**Homo sapiens Docking protein 3 (DOK3)**

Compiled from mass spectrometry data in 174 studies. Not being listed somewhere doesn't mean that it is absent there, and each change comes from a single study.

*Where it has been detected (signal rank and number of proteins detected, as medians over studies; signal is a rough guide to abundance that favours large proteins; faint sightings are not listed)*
platelets  #560 of 3100 (7 studies, 390 to 730)
blood neutrophils  #620 of 3800 (9 studies, middle half 560 to 740)
RS4;11 cells  #880 of 5800 (1 study)
blood platelets  #610 of 2600 (4 studies, 440 to 800)
blood serum  #450 of 1300 (1 study)
NALM-6 cells  #1200 of 8100 (1 study)
JeKo-1 cells  #1000 of 5500 (1 study)
PLB-985 cells  #1100 of 5900 (1 study)
sputum  #730 of 2600 (1 study)
gingival crevicular fluid (Homo sapiens with microbial community)  #790 of 2500 (1 study)
MOLM-13 cells  #1200 of 5800 (1 study)
vertebra  #1300 of 5700 (1 study)
Burkitt lymphoma tumor  #1200 of 4900 (1 study)
CD34+ hematopoietic stem/progenitor cells  #1500 of 7000 (1 study)
white blood cells  #860 of 2100 (2 studies, 300 to 1400)
monocyte-derived macrophages  #1400 of 5000 (8 studies, middle half 1300 to 1600)
low-density neutrophils  #1100 of 3200 (1 study)
OCI-AML5 cells  #1500 of 5900 (1 study)
peripheral blood mononuclear cells  #1600 of 6100 (4 studies, 1200 to 2900)
vertebra bone marrow  #1500 of 5400 (1 study)
neutrophils  #1100 of 2900 (5 studies, 760 to 1500)
AML blasts  #1600 of 5800 (2 studies, 950 to 2200)
Mono-Mac-6 cells  #1600 of 6000 (1 study)
intermediate monocytes  #1300 of 4100 (1 study)
pelvis  #1600 of 5400 (1 study)
monocytes  #1200 of 2900 (4 studies, 700 to 1300)
MM6 cells  #1700 of 5900 (1 study)
HL-60 cells  #1500 of 4600 (6 studies, 1000 to 2600)
U937 cells  #1700 of 5400 (6 studies, 1300 to 5000)
monocytes (Homo sapiens with Zika virus)  #1200 of 2800 (1 study)
PL-21 cells  #1700 of 5700 (1 study)
microglia  #2000 of 7200 (1 study)
iPSC-derived microglia  #1900 of 6500 (3 studies, 1200 to 2400)
SKM-1 cells  #1800 of 6000 (1 study)
mobilized peripheral blood CD34+ cells  #2200 of 8300 (1 study)
lymphoblastoid cells  #1500 of 3600 (2 studies, 1300 to 1700)
LP-1 cells  #2200 of 8100 (1 study)
bone marrow plasma cells  #1700 of 4900 (2 studies, 1600 to 1800)
Kasumi-1 cells  #1700 of 4500 (3 studies, 1100 to 2000)
pelvis bone marrow  #1900 of 5500 (1 study)
OCI-AML3 cells  #1900 of 5200 (2 studies, 1600 to 2100)
blood  #1500 of 3400 (1 study)
UT-7 cells  #2000 of 5900 (1 study)
leukemic stem/progenitor cells  #2400 of 7800 (1 study)
bronchoalveolar lavage fluid  #1900 of 4600 (1 study)
Ramos cells  #1900 of 4500 (5 studies, 1400 to 3200)
U1 cells (Homo sapiens with Human immunodeficiency virus 1)  #2300 of 6400 (1 study)
EOL-1 cells  #2200 of 5900 (1 study)
THP-1 cells (Homo sapiens with Semliki Forest virus)  #2100 of 4900 (1 study)
spleen  #1700 of 3200 (1 study)
iPSC-derived macrophages  #2200 of 5300 (3 studies, 2100 to 2600)
peripheral blood AML blasts  #2200 of 5500 (1 study)
macrophages  #1800 of 3600 (2 studies, 1600 to 2000)
kidney  #1600 of 2900 (1 study)
ML-2 cells  #2300 of 5800 (1 study)
THP-1 cells  #2200 of 5100 (11 studies, middle half 2100 to 2600)
OPM-2 cells  #2800 of 8100 (1 study)
THP-1 macrophages  #2400 of 5500 (6 studies, 2100 to 2700)
MV4-11 cells  #2700 of 7000 (4 studies, 2000 to 3700)
AML cells  #2500 of 5800 (4 studies, 1600 to 3400)
skin mast cells  #1700 of 2900 (1 study)
THP-1 macrophages (Homo sapiens with Vaccinia virus)  #2800 of 7200 (1 study)
ME-1 cells  #2500 of 5800 (1 study)
uterine fluid  #1600 of 2400 (1 study)
circulating osteoprogenitor cells  #1800 of 2900 (1 study)
skull  #2200 of 4200 (2 studies, 2100 to 2200)
SET-2 cells  #2600 of 5900 (1 study)
OCI-AML2 cells  #2600 of 6100 (1 study)
peripheral blood leukemia cells  #2600 of 5600 (3 studies, 2400 to 2600)
OCI cells  #1900 of 2900 (1 study)
MM.1S cells  #2900 of 6800 (3 studies, 1900 to 5700)
tonsil  #2500 of 5000 (1 study)
chronic lymphocytic leukemia cells  #2200 of 3600 (2 studies, 2000 to 2300)
tumor-associated macrophages  #2500 of 4700 (2 studies, 1500 to 3400)
adipose tissue mast cells  #2000 of 3000 (1 study)
OCI-Ly1 cells  #3200 of 7900 (1 study)
B cells  #2600 of 4900 (2 studies, 1600 to 3500)
AMO-1 cells  #2700 of 5300 (1 study)
skin-derived mast cells  #2400 of 4100 (1 study)
CD34+ bone marrow cells  #2400 of 4100 (1 study)
lung  #3700 of 9800 (2 studies, 3000 to 4400)
SEM cells  #3400 of 8100 (1 study)
NB4 cells  #2700 of 4900 (2 studies, 2000 to 3300)
skeletal muscle fibers  #2200 of 3200 (1 study)
melanoma  #3400 of 7300 (1 study)
K562 cells  #3400 of 7300 (9 studies, middle half 3100 to 4400)
HEL92.1.7 cells  #3100 of 5800 (1 study)
peripheral blood leukocytes  #2600 of 4100 (1 study)
SD-1 cells  #3200 of 5700 (1 study)
acute myeloid leukemia cells  #2800 of 4300 (1 study)
MUTZ-3 cells  #2900 of 4200 (1 study)
metastatic pancreatic ductal adenocarcinoma tumor  #3800 of 7000 (1 study)
HMy2.C1R cells  #4100 of 7700 (1 study)
liver  #3600 of 6100 (2 studies, 2900 to 4400)
TEX cells  #3900 of 6800 (1 study)
SK-N-BE(2) cells  #4200 of 7600 (1 study)
H460 cells  #3900 of 6500 (1 study)
breast  #4800 of 7300 (1 study)
colorectal tumor  #5800 of 10000 (1 study)

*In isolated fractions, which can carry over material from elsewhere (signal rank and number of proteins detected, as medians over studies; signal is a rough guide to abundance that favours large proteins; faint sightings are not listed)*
blood plasma, depleted of abundant proteins  #420 of 2800 (2 studies, 160 to 690)
SU-DHL-5 cells, chromatin  #880 of 3400 (1 study)

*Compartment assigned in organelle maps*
cytosol  THP-1 cells

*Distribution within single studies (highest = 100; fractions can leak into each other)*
haematopoietic and lymphoid cancer cell lines 100, biliary tract cancer cell lines 16, stomach cancer cell lines 12, ovary cancer cell lines 11, down to thyroid cancer cells 7
RS4;11 cells 100, PLB-985 cells 79, MOLM-13 cells 72, OCI-AML5 cells 49, down to KG-1a cells 1
380 cells 100, COG-LL-355h cells 90, COG-LL-402h cells 77, MN-60 cells 73, down to MOLT-17 cells 17
MN-60 cells 100, RCH-ACV cells 91, COG-LL-319h cells 85, MHH-CALL-4 cells 83, down to P12-ICHIKAWA cells 2

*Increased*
primary B cells isolated from human peripheral blood and cultured; EBV infection (7 days) vs uninfected: 1.5× (n=3)
primary B cells isolated from human peripheral blood and cultured; EBV infection (14 days) vs uninfected: 1.4× (n=3)
colon mucosa from surgical resections of humans; inflamed Crohn's disease vs non-IBD control: 1.9× (n=8)
human induced pluripotent stem cells 201B7 vs human dermal fibroblasts HDF1388 in culture; iPSC 201B7 vs parental dermal fibroblasts: quantified only in iPSC (n=3)
human K562 cells with SNORD91A gene inactivated; PMA vs untreated, in SNORD91A-inactivated cells: quantified only in SNORD91A KO PMA (n=4)
immortalized human KM155C25 skeletal muscle satellite cells; differentiation day 2 (48 h) vs proliferating myoblasts (day -1): 1.6× (n=3)
immortalized human KM155C25 skeletal muscle satellite cells; differentiation day 3 (72 h) vs proliferating myoblasts (day -1): 2× (n=3)
immortalized human KM155C25 skeletal muscle satellite cells; differentiation day 4 (96 h) vs proliferating myoblasts (day -1): 2.1× (n=3)
monocyte-derived myeloid cells from healthy human blood donors; CAF-induced MDSC vs immature dendritic cells: 2.7× (n=3)
primary human myotubes differentiated in culture from skeletal muscle myoblasts in serum-free medium; IGF1 supplementation vs none, day 5 of differentiation: 1.6× (n=4)
primary human myotubes differentiated in culture from skeletal muscle myoblasts in serum-free medium; day 10 vs day 1 of differentiation, without IGF1: 3× (n=4)
primary human myotubes differentiated in culture from skeletal muscle myoblasts in serum-free medium; day 10 vs day 1 of differentiation, with IGF1: 2.2× (n=4)
human OCI-Ly18 diffuse large B cell lymphoma cells; DOT1L inhibitor plus EZH2 inhibitor vs DMSO: 1.6× (n=4)
sonicate fluid from arthroplasty components removed at revision surgery from people; periprosthetic joint infection vs non-infectious arthroplasty failure: 7.4× (n=24)
undifferentiated human THP-1 monocytic cells; 20 nm ammonium gold nanoparticles (15 µg/mL, 24 h) vs untreated: 1.6× (n=3)
tissue-engineered human veins; reconditioning with whole blood vs decellularized: 2.8× (n=15)

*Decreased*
chromatin fraction of human BLaER1 cells; ML-792 (SUMOi) vs DMSO, 24 h after induction: 1.8× (n=3)
primary chronic lymphocytic leukemia B cells from peripheral blood of patients, cultured ex vivo; 12 h after BCR stimulation vs before stimulation: 1.8× (n=6)
primary chronic lymphocytic leukemia B cells from peripheral blood of patients, cultured ex vivo; 24 h after BCR stimulation vs before stimulation: 1.8× (n=6)
primary chronic lymphocytic leukemia B cells from peripheral blood of patients, cultured ex vivo; 48 h after BCR stimulation vs before stimulation: 2.9× (n=6)
human HL-60 acute myeloid leukemia cells; venetoclax-azacitidine resistant subline vs parental: 2.1× (n=4)
human MM.1S multiple myeloma cells; E14 (1 µM, 18 h) vs DMSO: 3.4× (n=4)
extracellular vesicles secreted by human MOLM-14 acute myeloid leukemia cells; 100 nM crenolanib vs DMSO control: 1.4× (n=3)
sputum of people with cystic fibrosis; ELX/TEZ/IVA treatment vs baseline before treatment: 1.6× (n=23)
PMA-differentiated human THP-1 macrophages; MVA infection (12 h) vs mock-infected (12 h): 1.6× (n=2)
PMA-differentiated human THP-1 macrophages; MVA infection with cytosine arabinoside (12 h) vs mock-infected (12 h): 1.5× (n=2)
PMA-differentiated human THP-1 macrophages; heat-inactivated MVA (12 h) vs mock-infected (12 h): 1.4× (n=2)

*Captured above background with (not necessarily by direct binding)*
human cerebrospinal fluid peptides in the flow-through of mixed-mode anion exchange glycopeptide enrichment; nanoparticle set A enrichment vs no nanoparticles: quantified only in Nanoparticle A (n=2)
human cerebrospinal fluid peptides in the flow-through of mixed-mode anion exchange glycopeptide enrichment; nanoparticle set B enrichment vs no nanoparticles: quantified only in Nanoparticle B (n=2)

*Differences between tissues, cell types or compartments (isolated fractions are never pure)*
Homo sapiens; low-density vs normal-density neutrophils, both from G-CSF-treated donors: 2× lower (n=6)
Homo sapiens; skull vs vertebra: 1.7× lower (n=15)

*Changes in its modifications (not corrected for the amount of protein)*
S194 phosphorylation (Q7L591): human skin-derived mast cells cultured from skin; SCF (8 min) vs untreated: 2.9× higher (n=3)
S194 phosphorylation (Q7L591): human skin-derived mast cells cultured from skin; SCF (30 min) vs untreated: 8.5× higher (n=3)
S194 phosphorylation (Q7L591): human skin-derived mast cells cultured from foreskin tissue; SCF (8 min) vs untreated: 2.9× higher (n=3)
S194 phosphorylation (Q7L591): human skin-derived mast cells cultured from foreskin tissue; SCF (30 min) vs untreated: 8.5× higher (n=3)
S330 phosphorylation (Q7L591): human MM.1S multiple myeloma cells; 18 nM carfilzomib (24 h) vs DMSO: 18× higher (n=3)
S330 phosphorylation (Q7L591): primary human monocyte-derived macrophages differentiated in vitro from blood CD14+ monocytes; M2a (M-CSF, then IL-4 and IL-13) vs M1 (GM-CSF, then LPS and IFN-γ): 4.2× higher (n=4)
S330 phosphorylation (Q7L591): human skin-derived mast cells cultured from skin; SCF (30 min) vs untreated: 75× lower (n=3)
S330 phosphorylation (Q7L591): human skin-derived mast cells cultured from foreskin tissue; SCF (30 min) vs untreated: 75× lower (n=3)
S333 phosphorylation (Q7L591): washed blood platelets from healthy adult volunteers; CRP-XL (10 µg/ml, 5 min) vs resting: 2.2× higher (n=5)
S483 phosphorylation (Q7L591): human BL-2 Burkitt lymphoma cells; 30 min anti-IgM stimulation vs unstimulated, both with DMSO solvent: 2.4× higher (n=2)
Y208 phosphotyrosine (Q7L591): washed blood platelets from healthy adult volunteers; CRP-XL (10 µg/ml, 5 min) vs resting: 1.5× lower (n=5)
Y208 tyrosine phosphorylation (Q7L591): human DOHH2 B-cell lymphoma cells; CSK inhibitor (120 min) vs DMSO: 2.9× lower (n=3)
Y208 tyrosine phosphorylation (Q7L591): human HBL1 B-cell lymphoma cells; CSK inhibitor (15 min) vs DMSO: 6.4× higher (n=3)
Y208 tyrosine phosphorylation (Q7L591): human HBL1 B-cell lymphoma cells; CSK inhibitor (120 min) vs DMSO: 2.2× higher (n=3)
Y208 tyrosine phosphorylation (Q7L591): human TMD8 B-cell lymphoma cells expressing analog-sensitive CSK-T266G; 3-IB-PP1 (15 min) vs DMSO: 4.4× higher (n=2)
Y208 tyrosine phosphorylation (Q7L591): human TMD8 B-cell lymphoma cells expressing analog-sensitive CSK-T266G; 3-IB-PP1 (120 min) vs DMSO: 5× higher (n=2)
Y208 tyrosine phosphorylation (Q7L591): human TMD8 B-cell lymphoma cells; CSK inhibitor (15 min) vs DMSO: 3.9× higher (n=3)
Y381 tyrosine phosphorylation (Q7L591): human HBL1 B-cell lymphoma cells; CSK inhibitor (15 min) vs DMSO: 9.8× higher (n=3)
Y381 tyrosine phosphorylation (Q7L591): human HBL1 B-cell lymphoma cells; CSK inhibitor (120 min) vs DMSO: 2.3× higher (n=3)
Y381 tyrosine phosphorylation (Q7L591): human TMD8 B-cell lymphoma cells expressing analog-sensitive CSK-T266G; 3-IB-PP1 (15 min) vs DMSO: 6.2× higher (n=2)
Y381 tyrosine phosphorylation (Q7L591): human TMD8 B-cell lymphoma cells expressing analog-sensitive CSK-T266G; 3-IB-PP1 (120 min) vs DMSO: 7.1× higher (n=2)
Y381 tyrosine phosphorylation (Q7L591): human TMD8 B-cell lymphoma cells; CSK inhibitor (15 min) vs DMSO: 6.1× higher (n=3)
Y381 tyrosine phosphorylation (Q7L591): human TMD8 B-cell lymphoma cells; CSK inhibitor (120 min) vs DMSO: 2.9× higher (n=3)
Y398 tyrosine phosphorylation (Q7L591): human DOHH2 B-cell lymphoma cells; CSK inhibitor (15 min) vs DMSO: 2.1× higher (n=3)
Y398 tyrosine phosphorylation (Q7L591): human HBL1 B-cell lymphoma cells; CSK inhibitor (15 min) vs DMSO: 4.3× higher (n=3)
Y398 tyrosine phosphorylation (Q7L591): human HBL1 B-cell lymphoma cells; CSK inhibitor (120 min) vs DMSO: 2.5× higher (n=3)
Y398 tyrosine phosphorylation (Q7L591): human TMD8 B-cell lymphoma cells expressing analog-sensitive CSK-T266G; 3-IB-PP1 (15 min) vs DMSO: 2.3× higher (n=2)
Y398 tyrosine phosphorylation (Q7L591): human TMD8 B-cell lymphoma cells expressing analog-sensitive CSK-T266G; 3-IB-PP1 (120 min) vs DMSO: 2.9× higher (n=2)
Y398 tyrosine phosphorylation (Q7L591): human TMD8 B-cell lymphoma cells; CSK inhibitor (15 min) vs DMSO: 2.7× higher (n=3)
Y398 tyrosine phosphorylation (Q7L591): human TMD8 B-cell lymphoma cells; CSK inhibitor (120 min) vs DMSO: 2× higher (n=3)
Y432 tyrosine phosphorylation (Q7L591): human DOHH2 B-cell lymphoma cells; CSK inhibitor (15 min) vs DMSO: 4.8× higher (n=3)
Y432 tyrosine phosphorylation (Q7L591): human DOHH2 B-cell lymphoma cells; CSK inhibitor (120 min) vs DMSO: 1.7× higher (n=3)
Y432 tyrosine phosphorylation (Q7L591): human HBL1 B-cell lymphoma cells; CSK inhibitor (15 min) vs DMSO: 9.2× higher (n=3)
Y432 tyrosine phosphorylation (Q7L591): human HBL1 B-cell lymphoma cells; CSK inhibitor (120 min) vs DMSO: 2.9× higher (n=3)
Y432 tyrosine phosphorylation (Q7L591): human TMD8 B-cell lymphoma cells expressing analog-sensitive CSK-T266G; 3-IB-PP1 (15 min) vs DMSO: 6.2× higher (n=2)
Y432 tyrosine phosphorylation (Q7L591): human TMD8 B-cell lymphoma cells expressing analog-sensitive CSK-T266G; 3-IB-PP1 (120 min) vs DMSO: 6.6× higher (n=2)